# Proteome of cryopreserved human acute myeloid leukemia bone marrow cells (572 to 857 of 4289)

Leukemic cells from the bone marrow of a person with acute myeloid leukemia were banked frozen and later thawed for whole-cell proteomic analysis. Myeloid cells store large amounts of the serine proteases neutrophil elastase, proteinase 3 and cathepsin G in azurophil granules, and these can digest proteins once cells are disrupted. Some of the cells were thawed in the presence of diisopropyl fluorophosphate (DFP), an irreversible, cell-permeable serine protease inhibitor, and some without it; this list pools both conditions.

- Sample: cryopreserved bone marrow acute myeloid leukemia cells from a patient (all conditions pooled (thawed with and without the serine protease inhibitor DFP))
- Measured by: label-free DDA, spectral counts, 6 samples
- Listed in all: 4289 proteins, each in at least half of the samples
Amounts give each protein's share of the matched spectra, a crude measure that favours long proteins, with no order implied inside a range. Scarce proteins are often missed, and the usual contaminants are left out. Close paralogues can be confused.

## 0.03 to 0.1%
Symbol	Accession	Description
ABCF1	Q8NE71	ATP-binding cassette sub-family F member 1
ACAD9	Q9H845	Complex I assembly factor ACAD9, mitochondrial
ACSL3	O95573	Fatty acid CoA ligase Acsl3
ACTR2	P61160	Actin-related protein 2
ADH5	P11766	Alcohol dehydrogenase class-3
ADK	P55263	Adenosine kinase
ADNP	Q9H2P0	Activity-dependent neuroprotector homeobox protein
ADPGK	Q9BRR6	ADP-dependent glucokinase
AFG3L2	Q9Y4W6	Mitochondrial inner membrane m-AAA protease component AFG3L2
AGK	Q53H12	Acylglycerol kinase, mitochondrial
AKR1A1	P14550	Aldo-keto reductase family 1 member A1
ALDH1B1	P30837	Aldehyde dehydrogenase X, mitochondrial
ANXA11	P50995	Annexin A11
ANXA7	P20073	Annexin A7
AQR	O60306	RNA helicase aquarius
ARHGAP1	Q07960	Rho GTPase-activating protein 1
ARID1A	O14497	AT-rich interactive domain-containing protein 1A
ASAH1	Q13510	Acid ceramidase
ATP13A1	Q9HD20	Endoplasmic reticulum transmembrane helix translocase
ATP5F1C	P36542	ATP synthase F(1) complex subunit gamma, mitochondrial
ATP5F1D	P30049	ATP synthase F(1) complex subunit delta, mitochondrial
ATP5PD	O75947	ATP synthase peripheral stalk subunit d, mitochondrial
B4DLN1	B4DLN1	cDNA FLJ60124, highly similar to Mitochondrial dicarboxylate carrier
BANF1	O75531	Barrier-to-autointegration factor
BCAP31	P51572	B-cell receptor-associated protein 31
BUB3	O43684	Mitotic checkpoint protein BUB3
CACYBP	Q9HB71	Calcyclin-binding protein
CAPG	P40121	Macrophage-capping protein
CAPNS1	P04632	Calpain small subunit 1
CAPRIN1	Q14444	Caprin-1
CAPZB	P47756	F-actin-capping protein subunit beta
CCDC47	Q96A33	PAT complex subunit CCDC47
CD99	P14209	CD99 antigen
CDC37	Q16543	Hsp90 co-chaperone Cdc37
CKAP5	Q14008	Cytoskeleton-associated protein 5
CLINT1	Q14677	Clathrin interactor 1
COX4I1	P13073	Cytochrome c oxidase subunit 4 isoform 1, mitochondrial
COX6B1	P14854	Cytochrome c oxidase subunit 6B1
CPOX	P36551	Oxygen-dependent coproporphyrinogen-III oxidase, mitochondrial
CPSF6	Q16630	Cleavage and polyadenylation specificity factor subunit 6
CPVL	Q9H3G5	Probable serine carboxypeptidase CPVL
CRKL	P46109	Crk-like protein
CSDE1	O75534	Cold shock domain-containing protein E1
CSNK2A1	P68400	Casein kinase II subunit alpha
CTCF	P49711	Transcriptional repressor CTCF
CTSB	P07858	Cathepsin B
CYCS	P99999	Cytochrome c
DARS2	Q6PI48	Aspartate--tRNA ligase, mitochondrial
DBNL	Q9UJU6	Drebrin-like protein
DDX39A	O00148	ATP-dependent RNA helicase DDX39A
DDX42	Q86XP3	ATP-dependent RNA helicase DDX42
DDX6	P26196	Probable ATP-dependent RNA helicase DDX6
DECR1	Q16698	2,4-dienoyl-CoA reductase [(3E)-enoyl-CoA-producing], mitochondrial
DEFA3	P59666	Neutrophil defensin 3
DNAJA2	O60884	DnaJ homolog subfamily A member 2
DNAJB11	Q9UBS4	DnaJ homolog subfamily B member 11
DNM1L	O00429	Dynamin-1-like protein
DNMT1	P26358	DNA (cytosine-5)-methyltransferase 1
DPF2	Q92785	Zinc finger protein ubi-d4
DUT	P33316	Deoxyuridine 5'-triphosphate nucleotidohydrolase, mitochondrial
ECI1	P42126	Enoyl-CoA delta isomerase 1, mitochondrial
EHD1	Q9H4M9	EH domain-containing protein 1
EIF2S2	P20042	Eukaryotic translation initiation factor 2 subunit 2
EIF3D	O15371	Eukaryotic translation initiation factor 3 subunit D
EIF3E	P60228	Eukaryotic translation initiation factor 3 subunit E
EIF3G	O75821	Eukaryotic translation initiation factor 3 subunit G
EIF3I	Q13347	Eukaryotic translation initiation factor 3 subunit I
EIF3L	Q9Y262	Eukaryotic translation initiation factor 3 subunit L
EIF4H	Q15056	Eukaryotic translation initiation factor 4H
EIF5	P55010	Eukaryotic translation initiation factor 5
EIF5B	O60841	Eukaryotic translation initiation factor 5B
EIF6	P56537	Eukaryotic translation initiation factor 6
EMC1	Q8N766	ER membrane protein complex subunit 1
ERLIN1	O75477	Erlin-1
ERO1A	Q96HE7	ERO1-like protein alpha
ESD	P10768	S-formylglutathione hydrolase
ETF1	P62495	Eukaryotic peptide chain release factor subunit 1
EWSR1	Q01844	RNA-binding protein EWS
F8W031	F8W031	DUF3456 domain-containing protein
FARSA	Q9Y285	Phenylalanine--tRNA ligase alpha subunit
FARSB	Q9NSD9	Phenylalanine--tRNA ligase beta subunit
FECH	P22830	Ferrochelatase, mitochondrial
FN1	P02751	Fibronectin
GALNT2	Q10471	Polypeptide N-acetylgalactosaminyltransferase 2
GARS1	P41250	Glycine--tRNA ligase
GFM1	Q96RP9	Elongation factor G, mitochondrial
GLB1	P16278	Beta-galactosidase
GLS	O94925	Glutaminase kidney isoform, mitochondrial
GRHPR	Q9UBQ7	Glyoxylate reductase/hydroxypyruvate reductase
GRN	P28799	Progranulin
GSR	P00390	Glutathione reductase, mitochondrial
H1-5	P16401	Histone H1.5
H3C1	P68431	Histone H3.1
HBZ	P02008	Hemoglobin subunit zeta
HCLS1	P14317	Hematopoietic lineage cell-specific protein
HDGFL2	Q7Z4V5	Hepatoma-derived growth factor-related protein 2
HDLBP	Q00341	Vigilin
HEXB	P07686	Beta-hexosaminidase subunit beta
HIBCH	Q6NVY1	3-hydroxyisobutyryl-CoA hydrolase, mitochondrial
HINT1	P49773	Adenosine 5'-monophosphoramidase HINT1
HLA-DRA	P01903	HLA class II histocompatibility antigen, DR alpha chain
HNRNPA0	Q13151	Heterogeneous nuclear ribonucleoprotein A0
HNRNPAB	Q99729	Heterogeneous nuclear ribonucleoprotein A/B
HNRNPH2	P55795	Heterogeneous nuclear ribonucleoprotein H2
HSD17B11	Q8NBQ5	Estradiol 17-beta-dehydrogenase 11
HSDL2	Q6YN16	Hydroxysteroid dehydrogenase-like protein 2
HSPE1-MOB4	S4R3N1	HSPE1-MOB4 readthrough
IDH3A	P50213	Isocitrate dehydrogenase [NAD] subunit alpha, mitochondrial
IDH3B	O43837	Isocitrate dehydrogenase [NAD] subunit beta, mitochondrial
IFI30	P13284	Gamma-interferon-inducible lysosomal thiol reductase
ITPR2	Q14571	Inositol 1,4,5-trisphosphate-gated calcium channel ITPR2
KIF5B	P33176	Kinesin-1 heavy chain
KPNA4	O00629	Importin subunit alpha-3
KRT18	P05783	Keratin, type I cytoskeletal 18
LBR	Q14739	Delta(14)-sterol reductase LBR
LGALS3BP	Q08380	Galectin-3-binding protein
LRRC59	Q96AG4	Leucine-rich repeat-containing protein 59
LSP1	P33241	Lymphocyte-specific protein 1
LY75	O60449	Lymphocyte antigen 75
MAGOH	P61326	Protein mago nashi homolog
MAPK1	P28482	Mitogen-activated protein kinase 1
MAPRE1	Q15691	Microtubule-associated protein RP/EB family member 1
MARS1	P56192	Methionine--tRNA ligase, cytoplasmic
MAT2A	P31153	S-adenosylmethionine synthase isoform type-2
MCCC1	Q96RQ3	Methylcrotonoyl-CoA carboxylase subunit alpha, mitochondrial
MDC1	Q14676	Mediator of DNA damage checkpoint protein 1
MDH1	P40925	Malate dehydrogenase, cytoplasmic
MDN1	Q9NU22	Midasin
MIF	P14174	Macrophage migration inhibitory factor
MLEC	Q14165	Malectin
MRC1	P22897	Macrophage mannose receptor 1
MSH6	P52701	DNA mismatch repair protein Msh6
MT-CO2	P00403	Cytochrome c oxidase subunit 2
MTCH2	Q9Y6C9	Mitochondrial carrier homolog 2
MTDH	Q86UE4	Protein LYRIC
MTREX	P42285	Exosome RNA helicase MTR4
MYL6	P60660	Myosin light polypeptide 6
MZB1	Q8WU39	Marginal zone B- and B1-cell-specific protein
NAMPT	P43490	Nicotinamide phosphoribosyltransferase
NANS	Q9NR45	N-acetylneuraminate-9-phosphate synthase
NAP1L1	P55209	Nucleosome assembly protein 1-like 1
NAPA	P54920	Alpha-soluble NSF attachment protein
NARS1	O43776	Asparagine--tRNA ligase, cytoplasmic
NCBP1	Q09161	Nuclear cap-binding protein subunit 1
NDUFA10	O95299	NADH dehydrogenase [ubiquinone] 1 alpha subcomplex subunit 10, mitochondrial
NDUFA8	P51970	NADH dehydrogenase [ubiquinone] 1 alpha subcomplex subunit 8
NDUFAB1	O14561	Acyl carrier protein, mitochondrial
NDUFS2	O75306	NADH dehydrogenase [ubiquinone] iron-sulfur protein 2, mitochondrial
NDUFS3	O75489	NADH dehydrogenase [ubiquinone] iron-sulfur protein 3, mitochondrial
NOLC1	Q14978	Nucleolar and coiled-body phosphoprotein 1
NPEPPS	P55786	Puromycin-sensitive aminopeptidase
NUCB2	P80303	Nucleobindin-2
NUP107	P57740	Nuclear pore complex protein Nup107
NUP160	Q12769	Nuclear pore complex protein Nup160
NUP50	Q9UKX7	Nuclear pore complex protein Nup50
NXF1	Q9UBU9	Nuclear RNA export factor 1
OAT	P04181	Ornithine aminotransferase, mitochondrial
OCIAD1	Q9NX40	OCIA domain-containing protein 1
OLA1	Q9NTK5	Obg-like ATPase 1
OXCT1	P55809	Succinyl-CoA:3-ketoacid coenzyme A transferase 1, mitochondrial
PAK2	Q13177	Serine/threonine-protein kinase PAK 2
PBRM1	Q86U86	Protein polybromo-1
PCK2	Q16822	Phosphoenolpyruvate carboxykinase [GTP], mitochondrial
PDLIM1	O00151	PDZ and LIM domain protein 1
PDS5A	Q29RF7	Sister chromatid cohesion protein PDS5 homolog A
PEBP1	P30086	Phosphatidylethanolamine-binding protein 1
PGAM5	Q96HS1	Serine/threonine-protein phosphatase PGAM5, mitochondrial
PGM2	Q96G03	Phosphopentomutase
PMPCA	Q10713	Mitochondrial-processing peptidase subunit alpha
POLR1A	O95602	DNA-directed RNA polymerase I subunit RPA1
POLR2B	P30876	DNA-directed RNA polymerase II subunit RPB2
PPA1	Q15181	Inorganic pyrophosphatase
PPIF	P30405	Peptidyl-prolyl cis-trans isomerase F, mitochondrial
PRKCB	P05771	Protein kinase C beta type
PRMT1	Q99873	Protein arginine N-methyltransferase 1
PRPF4	O43172	U4/U6 small nuclear ribonucleoprotein Prp4
PSMA3	P25788	Proteasome subunit alpha type-3
PSMA4	P25789	Proteasome subunit alpha type-4
PSMA6	P60900	Proteasome subunit alpha type-6
PSMA7	O14818	Proteasome subunit alpha type-7
PSMB4	P28070	Proteasome subunit beta type-4
PSMC2	P35998	26S proteasome regulatory subunit 7
PSMC3	P17980	26S proteasome regulatory subunit 6A
PSMC4	P43686	26S proteasome regulatory subunit 6B
PSMC5	P62195	26S proteasome regulatory subunit 8
PSMC6	P62333	26S proteasome regulatory subunit 10B
PSMD11	O00231	26S proteasome non-ATPase regulatory subunit 11
PSMD3	O43242	26S proteasome non-ATPase regulatory subunit 3
PSPC1	Q8WXF1	Paraspeckle component 1
QARS1	P47897	Glutamine--tRNA ligase
RAB14	P61106	Ras-related protein Rab-14
RAB1B	Q9H0U4	Ras-related protein Rab-1B
RAD21	O60216	Double-strand-break repair protein rad21 homolog
RANGAP1	P46060	Ran GTPase-activating protein 1
RAP1B	P61224	Ras-related protein Rap-1b
RBM12B	Q8IXT5	RNA-binding protein 12B
RBM15	Q96T37	RNA-binding protein 15
RBM4	Q9BWF3	RNA-binding protein 4
RNASET2	O00584	Ribonuclease T2
RPL10	P27635	Large ribosomal subunit protein uL16
RPL10A	P62906	Large ribosomal subunit protein uL1
RPL12	P30050	Large ribosomal subunit protein uL11
RPL15	P61313	Large ribosomal subunit protein eL15
RPL17	P18621	Large ribosomal subunit protein uL22
RPL23	P62829	Large ribosomal subunit protein uL14
RPL30	P62888	Large ribosomal subunit protein eL30
RPS11	P62280	Small ribosomal subunit protein uS17
RPS13	P62277	Small ribosomal subunit protein uS15
RPS14	P62263	Small ribosomal subunit protein uS11
RPS15	P62841	Small ribosomal subunit protein uS19
RPS15A	P62244	Small ribosomal subunit protein uS8
RPS16	P62249	Small ribosomal subunit protein uS9
RPS17	P08708	Small ribosomal subunit protein eS17
RPS21	P63220	Small ribosomal subunit protein eS21
RPS5	P46782	Small ribosomal subunit protein uS7
RPS7	P62081	Small ribosomal subunit protein eS7
RRP12	Q5JTH9	RRP12-like protein
RTRAF	Q9Y224	RNA transcription, translation and transport factor protein
SARS1	P49591	Serine--tRNA ligase, cytoplasmic
SART1	O43290	U4/U6.U5 tri-snRNP-associated protein 1
SART3	Q15020	Spliceosome associated factor 3, U4/U6 recycling protein
SEC13	P55735	Protein SEC13 homolog
SEC63	Q9UGP8	Translocation protein SEC63 homolog
SEPTIN2	Q15019	Septin-2
SEPTIN9	Q9UHD8	Septin-9
SERPINB6	P35237	Serpin B6
SF3A2	Q15428	Splicing factor 3A subunit 2
SFXN1	Q9H9B4	Sideroflexin-1
SIN3A	Q96ST3	Paired amphipathic helix protein Sin3a
SLC25A1	P53007	Tricarboxylate transport protein, mitochondrial
SLC25A11	Q02978	Mitochondrial 2-oxoglutarate/malate carrier protein
SLC25A13	Q9UJS0	Electrogenic aspartate/glutamate antiporter SLC25A13, mitochondrial
SMARCC1	Q92922	SWI/SNF complex subunit SMARCC1
SMARCD2	Q92925	SWI/SNF-related matrix-associated actin-dependent regulator of chromatin subfamily D member 2
SMARCE1	Q969G3	SWI/SNF-related matrix-associated actin-dependent regulator of chromatin subfamily E member 1
SNRPA1	P09661	U2 small nuclear ribonucleoprotein A'
SNRPD1	P62314	Small nuclear ribonucleoprotein Sm D1
SNRPD2	P62316	Small nuclear ribonucleoprotein Sm D2
SNRPD3	P62318	Small nuclear ribonucleoprotein Sm D3
SNRPF	P62306	Small nuclear ribonucleoprotein F
SNU13	P55769	NHP2-like protein 1
SNW1	Q13573	SNW domain-containing protein 1
SOD1	P00441	Superoxide dismutase [Cu-Zn]
SOD2	P04179	Superoxide dismutase [Mn], mitochondrial
SPTA1	P02549	Spectrin alpha chain, erythrocytic 1
SRP72	O76094	Signal recognition particle subunit SRP72
SRSF10	O75494	Serine/arginine-rich splicing factor 10
ST13	P50502	Hsc70-interacting protein
STAT5A	P42229	Signal transducer and activator of transcription 5A
STRN	O43815	Striatin
SUCLG1	P53597	Succinate--CoA ligase [ADP/GDP-forming] subunit alpha, mitochondrial
SUPT5H	O00267	Transcription elongation factor SPT5
SUPT6H	Q7KZ85	Transcription elongation factor SPT6
SYMPK	Q92797	Symplekin
TARDBP	Q13148	TAR DNA-binding protein 43
TARS1	P26639	Threonine--tRNA ligase 1, cytoplasmic
TBXAS1	P24557	Thromboxane-A synthase
THOC5	Q13769	THO complex subunit 5
TIMM44	O43615	Mitochondrial import inner membrane translocase subunit TIM44
TMED2	Q15363	Transmembrane emp24 domain-containing protein 2
TOMM22	Q9NS69	Mitochondrial import receptor subunit TOM22 homolog
TP53BP1	Q12888	TP53-binding protein 1
TPP2	P29144	Tripeptidyl-peptidase 2
TTLL12	Q14166	Tubulin--tyrosine ligase-like protein 12
TUBB4B	P68371	Tubulin beta-4B chain
TWF2	Q6IBS0	Twinfilin-2
TXN	P10599	Thioredoxin
TXNRD2	Q9NNW7	Thioredoxin reductase 2, mitochondrial
UBA2	Q9UBT2	SUMO-activating enzyme subunit 2
UBA6	A0AVT1	Ubiquitin-like modifier-activating enzyme 6
UBE2N	P61088	Ubiquitin-conjugating enzyme E2 N
UHRF1	Q96T88	E3 ubiquitin-protein ligase UHRF1
UNC13D	Q70J99	Protein unc-13 homolog D
UPF1	Q92900	Regulator of nonsense transcripts 1
UQCRFS1	P47985	Cytochrome b-c1 complex subunit Rieske, mitochondrial
USO1	O60763	General vesicular transport factor p115
USP14	P54578	Ubiquitin carboxyl-terminal hydrolase 14
USP39	Q53GS9	Ubiquitin carboxyl-terminal hydrolase 39
UTP4	Q969X6	U3 small nucleolar RNA-associated protein 4 homolog
VASP	P50552	Vasodilator-stimulated phosphoprotein
VRK1	Q99986	Serine/threonine-protein kinase VRK1
WDR12	Q9GZL7	Ribosome biogenesis protein WDR12
WDR3	Q9UNX4	WD repeat-containing protein 3
WDR36	Q8NI36	WD repeat-containing protein 36
YWHAG	P61981	14-3-3 protein gamma
YWHAH	Q04917	14-3-3 protein eta